Title: LOC100815330 – Cysteine synthase in Glycine max

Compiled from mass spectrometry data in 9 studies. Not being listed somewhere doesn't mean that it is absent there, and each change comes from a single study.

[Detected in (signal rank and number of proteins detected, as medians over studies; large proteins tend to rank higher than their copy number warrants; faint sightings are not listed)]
- leaf; rank 110 of 1800 (4 studies, 92 to 120)
- leaf (Glycine max with Tetranychus urticae); rank 100 of 840 (1 study)
- root; rank 490 of 5500 (1 study)
- seed; rank 870 of 3500 (1 study)
- radicle; rank 840 of 3100 (1 study)
- alternative protein food; rank 1100 of 4300 (1 study)
- tofu; rank 650 of 1300 (1 study)